Title: Homo sapiens TLCD3A – TLC domain-containing protein 3A

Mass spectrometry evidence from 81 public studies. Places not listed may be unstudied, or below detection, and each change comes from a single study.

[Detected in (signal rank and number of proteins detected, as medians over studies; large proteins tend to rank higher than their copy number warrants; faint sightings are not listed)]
- skeletal muscle fibers — rank 1500 of 3200 (1 study)
- differentiated neural progenitor cells — rank 2100 of 5900 (1 study)
- exocrine pancreas parenchyma — rank 2400 of 5900 (1 study)
- iPSC-derived cardioids — rank 2200 of 4600 (1 study)
- sperm — rank 2500 of 5000 (3 studies, 1800 to 2700)
- 2-cell embryo — rank 2800 of 6100 (1 study)
- intestinal organoid monolayers (Homo sapiens with microbial community) — rank 3100 of 6300 (1 study)
- N/TERT-1 keratinocytes — rank 3300 of 6900 (1 study)
- cardiac endothelial cells — rank 3900 of 8400 (1 study)
- pancreatic stroma — rank 3100 of 5300 (1 study)
- HUVEC — rank 4100 of 8500 (3 studies, 4000 to 6500)
- GP2d cells — rank 3700 of 6700 (1 study)
- LNCaP AI cells — rank 3800 of 6700 (1 study)
- SW480 cells — rank 4300 of 8500 (3 studies, 3100 to 5900)
- kidney endothelial cells — rank 4300 of 8500 (1 study)
- valve interstitial cells — rank 4100 of 7600 (1 study)
- lung endothelial cells — rank 4400 of 8500 (1 study)
- SW620 cells — rank 3900 of 6500 (1 study)
- aortic endothelial cells — rank 4500 of 8600 (1 study)
- melanoma — rank 4200 of 7300 (1 study)
- MIA PaCa-2 cells — rank 4200 of 7300 (2 studies)
- blood outgrowth endothelial cells — rank 4500 of 8300 (1 study)
- liver endothelial cells — rank 4600 of 8400 (1 study)
- brain endothelial cells — rank 4600 of 8500 (1 study)
- liver sinusoidal endothelial cells — rank 4200 of 6800 (1 study)
- A549 cells (Homo sapiens with Influenza A virus) — rank 4800 of 8800 (2 studies, 4000 to 5600)
- pancreas — rank 4100 of 6200 (1 study)
- cultured cancer cells — rank 4800 of 8300 (1 study)
- A549 cells — rank 4700 of 8100 (3 studies, 4200 to 5100)
- Ishikawa cells — rank 4400 of 6800 (1 study)
- HEK293 cells — rank 4600 of 7500 (7 studies, 2500 to 5900)
- hepatic stellate cells — rank 4300 of 6400 (1 study)
- A549-ACE2 cells (Homo sapiens with Severe acute respiratory syndrome coronavirus 2) — rank 4300 of 6300 (1 study)
- jejunal enteroids — rank 4500 of 6700 (1 study)
- DAOY cells — rank 4700 of 7000 (1 study)
- PANC-1 cells — rank 5400 of 8600 (1 study)
- RKO cells — rank 4900 of 7200 (2 studies, 4700 to 5100)
- LM2 cells — rank 5000 of 7400 (1 study)
- HepG2 cells — rank 5300 of 8200 (3 studies, 4500 to 5400)
- SH-SY5Y cells — rank 5600 of 8900 (2 studies, 4900 to 6300)
- HAP1 cells — rank 5500 of 8300 (2 studies, 4600 to 6300)
- fibroblasts — rank 5300 of 7600 (1 study)
- Huh7 cells — rank 5800 of 9100 (2 studies, 5100 to 6500)
- HT-1080 cells — rank 5500 of 8200 (1 study)
- HCT116 cells — rank 5800 of 9000 (3 studies, 5300 to 7100)
- HEK293T cells — rank 5900 of 9200 (2 studies, 5400 to 6300)
- SW1463 cells — rank 5700 of 8600 (1 study)
- Merkel cell carcinoma xenograft tumor (Homo sapiens with Mus musculus) — rank 6400 of 11000 (1 study)
- A375 cells — rank 6100 of 9000 (1 study)
- 1321N1 cells — rank 7300 of 11000 (1 study)
- LS180 cells — rank 7400 of 11000 (1 study)
- SK-MEL-28 cells — rank 7600 of 11000 (1 study)

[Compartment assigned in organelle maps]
- endoplasmic reticulum (UniProt gives cell membrane) — A549 cells

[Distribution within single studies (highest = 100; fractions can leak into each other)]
- thyroid cancer cells 100, upper aerodigestive tract cancer cell lines 85, biliary tract cancer cell lines 79, soft tissue cancer cell lines 67, down to haematopoietic and lymphoid cancer cell lines 17
- HCC1143 cells 100, BT-20 cells 78, SUM149PT cells 74, MDA-MB-157 cells 73, down to T47D cells 49
- A3 cells 100, PEER cells 99, REH cells 89, HAL-01 cells 85, down to Kasumi-10 cells 25

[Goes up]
- osteogenic induction for 14 days vs growth medium (day 0), mock control cells — human ASC/TERT1 adipose-derived mesenchymal stem cells carrying an empty vector — 2.3x (n=3)
- colon tumour vs non-tumour mucosa — extracellular vesicles isolated from the interstitium of human colon tissue — 2x (n=10)
- Torin plus ATR inhibitor vs Torin alone — cultured human cells (FamC set) — 1.3x (n=4)
- neoplastic parenchyma vs histologically healthy acinar parenchyma — microdissected parenchymal regions of pancreas from pancreatic ductal adenocarcinoma patients — 3.2x (n=9)
- gefitinib-resistant HCC827/GR vs parental HCC827 — human HCC827 lung adenocarcinoma cells — 2x (n=3)
- hypoxia (1% O2, 1 week) vs normoxia (21% O2) — human HEK293 wild-type cells — 2.1x (n=3)
- apical-out suspension culture vs Matrigel culture, both in differentiation medium for 6 days — human jejunal enteroids derived from adult stem cells — 4x (n=4)
- squamous cell carcinoma vs adenocarcinoma — early-stage non-small cell lung cancer tumours — 1.3x (n=32)
- palbociclib (7 days) vs DMSO, in serum-containing medium — human MDA-MB-231 breast cancer cells — 1.6x (n=2)
- palbociclib (7 days) vs DMSO, serum-free medium for the last 24 h — human MDA-MB-231 breast cancer cells — 1.4x (n=3)
- day 18 vs day 0 of neuronal induction, 2D culture — human ReNcell neural stem cells differentiated into neurons — 1.5x (n=2)
- 10 µM TBBPA vs DMSO (8 days) — in vitro differentiated human SGBS adipocytes — 2.1x (n=4)
- differentiation for 10 days vs undifferentiated, wild type — human SH-SY5Y neuroblastoma cells — 1.8x (n=3)

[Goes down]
- SARS-CoV-2 infection vs mock — primary human brain astrocytes cultured from healthy cortical tissue — 1.3x (n=3)
- HIV-1 and SARS-CoV-2 co-infection vs mock — primary human brain astrocytes cultured from healthy cortical tissue — 1.3x (n=3)
- MFN2-FLAG re-expression vs MFN2 knockout — human HEK293 cells — 1.6x (n=5)
- iPSC 201B7 vs parental dermal fibroblasts — human induced pluripotent stem cells 201B7 vs human dermal fibroblasts HDF1388 in culture — 2.3x (n=3)
- A-83-01 vs no inhibitor, both with TGFb — human LX2 hepatic stellate cells — 1.9x (n=3)
- olaparib plus abiraterone (24 h) vs untreated — patient-derived organoids from metastatic prostate cancer (line B110L) — 1.5x (n=2)
- 48 h after enzymatic dissociation vs undissociated monolayer — human induced pluripotent stem cell-derived retinal pigment epithelium monolayers — 1.3x (n=3)
- temozolomide for 6 days vs untreated — human U251 glioblastoma cells under continuous temozolomide treatment — 2.3x (n=5)

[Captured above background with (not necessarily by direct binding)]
- NDUFA9 pull-down vs mitochondrial-targeted control, empty vector, DMSO — streptavidin pull-downs of mitochondrial fractions from human cultured cells expressing TurboID (BF) fusions — 2.3x (n=3)
- wild-type envelope pull-down vs control pull-down — anti-FLAG pull-downs from human HaCaT keratinocytes expressing FLAG-tagged dengue virus envelope protein — 7x (n=3)
- E273T envelope pull-down vs control pull-down — anti-FLAG pull-downs from human HaCaT keratinocytes expressing FLAG-tagged dengue virus envelope protein — 11x (n=3)
- GFP-NRBP1 pull-down vs wild-type cells (no GFP), untreated — anti-GFP pull-downs from human HEK293 cells — 2x (n=5, technical repeats)
- ER-tag anti-HA IP vs control-tag IP — human HEK293T cells expressing EMC3-mScarlet epitope-tag constructs — quantified only in ER IP (n=3)
- wild-type envelope pull-down vs control pull-down — anti-FLAG pull-downs from human Huh7 cells expressing FLAG-tagged dengue virus envelope protein — 11x (n=3)
- E273T envelope pull-down vs control pull-down — anti-FLAG pull-downs from human Huh7 cells expressing FLAG-tagged dengue virus envelope protein — 18x (n=3)

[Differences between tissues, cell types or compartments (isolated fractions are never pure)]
- nucleus vs cytosol — human neural stem cells — 2x higher (n=4)